C1RL, Complement C1r subcomponent-like protein, Homo sapiens

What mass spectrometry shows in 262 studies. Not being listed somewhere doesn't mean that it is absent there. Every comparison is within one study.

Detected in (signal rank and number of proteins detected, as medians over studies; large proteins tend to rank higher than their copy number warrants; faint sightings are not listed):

IVF culture medium: no. 28 of 88 (1 study)
urine: no. 130 of 810 (14 studies, middle half 94 to 170)
surgical drain fluid: no. 210 of 1700 (1 study)
cardiac microtissues: no. 360 of 2800 (1 study)
follicular fluid: no. 170 of 590 (2 studies, 150 to 190)
bile: no. 340 of 2000 (2 studies, 290 to 390)
amniotic fluid: no. 320 of 1700 (2 studies, 270 to 370)
blood serum: no. 170 of 400 (23 studies, middle half 150 to 220)
drain fluid: no. 330 of 1500 (1 study)
synovial fluid: no. 190 of 490 (1 study)
blood plasma: no. 170 of 360 (59 studies, middle half 150 to 190)
blood plasma (Homo sapiens with Severe acute respiratory syndrome coronavirus 2): no. 170 of 290 (1 study)
bronchoalveolar lavage fluid (Homo sapiens with Severe acute respiratory syndrome coronavirus 2): no. 290 of 720 (1 study)
kidney perfusate: no. 200 of 310 (1 study)
cerebrospinal fluid: no. 350 of 860 (23 studies, middle half 290 to 400)
bronchoalveolar lavage fluid: no. 560 of 1900 (4 studies, 370 to 2300)
carotid artery: no. 620 of 2200 (1 study)
vitreous humor: no. 320 of 560 (3 studies, 300 to 350)
dermal interstitial fluid: no. 310 of 480 (1 study)
aqueous humor: no. 430 of 780 (5 studies, 290 to 500)
gingival crevicular fluid (Homo sapiens with microbial community): no. 860 of 2500 (1 study)
sweat: no. 550 of 920 (2 studies, 540 to 560)
saliva: no. 550 of 900 (1 study)
aortic valve: no. 1200 of 3800 (1 study)
outer annulus fibrosus: no. 770 of 1500 (1 study)
tear fluid: no. 1100 of 3000 (5 studies, 480 to 1700)
colorectal tumor: no. 1800 of 8000 (2 studies, 100 to 3500)
gingival crevicular fluid: no. 600 of 880 (1 study)
NP/inner annulus fibrosus: no. 640 of 990 (1 study)
inner annulus fibrosus: no. 630 of 970 (1 study)
uterine fluid: no. 1100 of 2400 (1 study)
sonicate fluid: no. 1100 of 1900 (2 studies, 600 to 1600)
carotid atherosclerotic plaque: no. 1900 of 4400 (1 study)
breast: no. 2500 of 7300 (1 study)
olfactory mucosa: no. 1700 of 3300 (1 study)
skin: no. 2600 of 5200 (1 study)
anus: no. 1800 of 2600 (1 study)
mitral valve: no. 2000 of 3000 (1 study)
hepatocytes: no. 2800 of 5100 (3 studies, 2600 to 2900)
sperm: no. 2900 of 5600 (2 studies, 910 to 5000)
pleura: no. 2900 of 5500 (1 study)
liver: no. 3000 of 5800 (6 studies, 1300 to 3700)
head and neck squamous cell carcinoma tumor: no. 3800 of 9200 (1 study)
kidney: no. 2700 of 4500 (1 study)
blood: no. 2300 of 3400 (1 study)
primary hepatocytes: no. 3000 of 5400 (2 studies, 2700 to 3300)
mesangial cells: no. 3500 of 6800 (1 study)
lung: no. 4200 of 9800 (2 studies, 2200 to 6100)
prostate cancer organoids: no. 3600 of 7100 (1 study)
granulosa cells: no. 3300 of 5700 (1 study)
pancreatic islets: no. 3200 of 4700 (1 study)
induced pluripotent stem cells: no. 4500 of 8800 (2 studies, 2800 to 6200)
metastatic pancreatic ductal adenocarcinoma tumor: no. 4000 of 7000 (1 study)
adrenal gland: no. 3800 of 6300 (1 study)
germinal vesicle oocytes: no. 3700 of 6000 (1 study)
lymphoma cell lines: no. 4700 of 9100 (1 study)
A549-ACE2 cells (Homo sapiens with Severe acute respiratory syndrome coronavirus 2): no. 3900 of 6300 (1 study)
A549-ACE2 cells: no. 3900 of 6300 (1 study)
ovarian tumor: no. 4700 of 8900 (1 study)
mesenchymal stem cells: no. 4000 of 6300 (1 study)
myocardium: no. 4000 of 6000 (1 study)
proximal tubular epithelial cells: no. 4200 of 6400 (1 study)
synovial membrane: no. 4500 of 7000 (1 study)
colon organoids: no. 4500 of 6800 (1 study)
LPS141 cells: no. 4500 of 6600 (1 study)
valve interstitial cells: no. 4800 of 7600 (1 study)
liver metastasis: no. 4700 of 7000 (1 study)
BT-20 cells: no. 5100 of 8100 (1 study)
thoracic aorta: no. 4700 of 6800 (1 study)
mammary xenograft tumor (Homo sapiens with Mus musculus): no. 5400 of 8100 (1 study)
iPSC-derived cardiomyocytes: no. 6400 of 11000 (1 study)

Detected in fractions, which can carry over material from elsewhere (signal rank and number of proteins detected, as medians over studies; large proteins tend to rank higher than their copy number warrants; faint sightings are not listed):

primary NK cells, extracellular vesicles: no. 110 of 1700 (1 study)
urine, extracellular vesicles: no. 120 of 2200 (4 studies, 78 to 200)
blood plasma, depleted of abundant proteins: no. 100 of 760 (23 studies, middle half 88 to 150)
blood serum, depleted of abundant proteins: no. 100 of 740 (9 studies, middle half 90 to 130)
blood serum, extracellular vesicles (Homo sapiens with Mycobacterium tuberculosis): no. 92 of 390 (1 study)
blood plasma, perchloric acid-soluble fraction: no. 160 of 660 (1 study)
blood serum, extracellular vesicles: no. 160 of 580 (2 studies, 89 to 220)
ASC52telo cells, extracellular vesicles: no. 470 of 3700 (1 study)
MIA PaCa-2 cells, culture medium: no. 280 of 1100 (1 study)
amniotic fluid, depleted of abundant proteins (Homo sapiens with Human cytomegalovirus): no. 280 of 960 (1 study)
monocyte-derived macrophages, culture medium: no. 280 of 930 (1 study)
Man-13 embryonic stem cells, culture medium: no. 500 of 2300 (1 study)
nasal epithelial cells, mucus: no. 730 of 4000 (1 study)
bronchial epithelial cells, mucus: no. 850 of 4000 (1 study)

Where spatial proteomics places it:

nucleus (UniProt gives secreted): NCI-H1568 cells, NCI-H1975 cells, NCI-H2009 cells, NCI-H727 cells
endoplasmic reticulum (UniProt gives secreted): U2OS cells

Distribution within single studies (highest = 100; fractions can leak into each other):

pleura cancer cell lines 100, biliary tract cancer cell lines 97, esophagus cancer cell lines 89, prostate cancer cell lines 84, down to bone cancer cell lines 34
HCC1187 cells 100, HCC1569 cells 95, HCC70 cells 90, BT-549 cells 50, down to SK-BR-3 cells 21
HCC38 cells 100, HCC1143 cells 62, SUM149PT cells 61, BT-20 cells 59, down to MCF7 cells 21
hepatocytes 100, Kupffer cells 11, hepatic stellate cells 6, liver sinusoidal endothelial cells 1
fractions of blood plasma: depleted of abundant proteins 100, extracellular vesicles 39, whole 38

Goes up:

human 1BR3-hTERT immortalized fibroblasts; 6 Gy irradiation (48 h) vs untreated, in PBRM1 knockout cells: 5.4-fold (n=2)
blood serum from human donors vs blood plasma from human donors; serum vs plasma: 2.2-fold (n=72)
human HCC827 lung adenocarcinoma cells; gefitinib-resistant HCC827/GR vs parental HCC827: 2-fold (n=3)
human HFFF-TERT fibroblasts; MG132 (from 2 h after infection) vs no MG132, in vaccinia virus infection at 12 h: 1.4-fold (n=3)
proliferative early-passage human IMR90 lung fibroblasts; serum starvation (0.01% FBS, 1 day) vs complete medium: 2.7-fold (n=3)
human Ff-I01 iPSCs differentiated into hepatocyte-like cells in 2D culture; day 17 of differentiation vs day 0 iPSCs: 3-fold (n=2)
human Ff-I01 iPSCs differentiated into hepatocyte-like cells in 2D culture; day 21 of differentiation vs day 0 iPSCs: 4.2-fold (n=3)
human LX2 hepatic stellate cells; A-83-01 vs no inhibitor, both with TGFb: 2.3-fold (n=3)
human LX2 hepatic stellate cells; 25% cell-free amniotic fluid vs none, both with TGFb: 1.8-fold (n=3)
human mesenchymal stem cells during induced adipogenic differentiation; day 2 vs day 0 of adipogenic induction, no inhibitor: 2.5-fold (n=3)
in vitro polarized macrophages derived from blood monocytes of healthy donors; M1 polarization (LPS + IFN-gamma) vs M2 polarization (IL-4 + IL-13): quantified only in M1 macrophages (n=3)
conditioned medium of placenta-derived mesenchymal stromal cells from human donors; IL-1β priming vs unprimed: 2-fold (n=3)
sonicate fluid from arthroplasty components removed at revision surgery from people; periprosthetic joint infection vs non-infectious arthroplasty failure: 1.6-fold (n=24)
human SW1222 colorectal cancer cells; hypoxia vs normoxia, both at pH 7.4: 3.3-fold (n=3)
tissue-engineered human veins; reconditioning with whole blood vs decellularized: 3.9-fold (n=15)

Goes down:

adrenal gland tissue from children; adrenocortical tumour vs normal adrenal tissue: 1.6-fold (n=32)
human ASC/TERT1 adipose-derived mesenchymal stem cells carrying an empty vector; osteogenic induction for 14 days vs growth medium (day 0), mock control cells: 1.5-fold (n=3)
circulating extracellular vesicles from blood plasma of preterm neonates vs circulating extracellular vesicles from blood plasma of term neonates; preterm vs term birth, on day 1 of life: 1.7-fold (n=5)
concentrated conditioned medium of human bone marrow-derived multipotent stromal cells cultured in serum-free medium; CHIR99021 plus IFN-gamma vs IFN-gamma alone: 2-fold (n=4)
surgically resected breast tissue from patients with triple-negative breast cancer; triple-negative breast tumor vs matched adjacent non-tumor tissue: 2.5-fold (n=9)
embryoid bodies differentiated from human H9 embryonic stem cells vs human H9 embryonic stem cells; embryoid body differentiation vs undifferentiated stem cells: 1.8-fold (n=3)
human Huh7 hepatoma cells; MERS-CoV infection (24 h) vs mock: 1.5-fold (n=3)
human hiPSC-derived Ngn2-induced neurons vs human hiPSCs; Ngn2-induced neurons (18 days) vs hiPSCs: 11-fold (n=2)
human induced pluripotent stem cells 201B7 vs human dermal fibroblasts HDF1388 in culture; iPSC 201B7 vs parental dermal fibroblasts: 4-fold (n=3)
human Ff-I01 iPSCs differentiated into hepatocyte-like cells in 2D culture; day 4 of differentiation vs day 0 iPSCs: 2.2-fold (n=2)
culture medium of human kidney PDGFRβ+ mesenchymal cells; TGF-β1 (48 h) vs untreated: 1.6-fold (n=3)
culture medium of human kidney PDGFRβ+ mesenchymal cells; TGF-β1 (72 h) vs untreated: 1.5-fold (n=3)
culture medium of human kidney PDGFRβ+ mesenchymal cells; TGF-β1 (96 h) vs untreated: 1.6-fold (n=3)
liver tissue from patients with hepatocellular carcinoma; hepatocellular carcinoma tumor vs adjacent non-tumor tissue: 2.3-fold (n=124)
human MDA-MB-231 triple-negative breast cancer cells; TR-57 (150 nM, 48 h) vs DMSO vehicle: 1.6-fold (n=11)
human NCI-H1944 lung adenocarcinoma cells; IFN-γ (24 h) vs no IFN-γ, both with PTP4A1 siRNA: 1.4-fold (n=3)
human PaTu-8902 pancreatic cancer cells; 5 uM brequinar (7 days) vs DMSO: 2.3-fold (n=3)
in vitro differentiated human SGBS adipocytes; 10 µM TBBPA vs DMSO (4 days): 2.2-fold (n=4)
in vitro differentiated human SGBS adipocytes; 10 µM TBBPS vs DMSO (4 days): 2.6-fold (n=4)
in vitro differentiated human SGBS adipocytes; 10 µM TCBPA vs DMSO (4 days): 2-fold (n=4)
in vitro differentiated human SGBS adipocytes; rosiglitazone vs DMSO (8 days): 4.9-fold (n=3); this study has 4 more such comparisons
human SW1222 colorectal cancer cells; acidic pH 6.4 vs pH 7.4, both in hypoxia: 4.9-fold (n=3)
urine of adult people; CKD stage 5 vs healthy controls: 2.4-fold (n=6)
urine of adult people; CKD stage 5 vs CKD stage 1: 2.4-fold (n=9)
urine of human adults; Crohn's disease vs healthy controls: 1.5-fold (n=50)
urine of people in living kidney transplantation; recipients 4 weeks after transplantation vs donors before transplantation: 1.8-fold (n=23)

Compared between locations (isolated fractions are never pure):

Homo sapiens; dermal interstitial fluid vs blood plasma: 4.2-fold lower (n=5)
Homo sapiens; hepatic stellate cells vs hepatocytes: 13-fold lower (n=3)
Homo sapiens; liver sinusoidal endothelial cells vs hepatocytes: 87-fold lower (n=3)
serum-free conditioned medium of human MRC5 lung fibroblasts; extracellular vesicle fraction vs soluble factor fraction: 9.1-fold lower (n=5)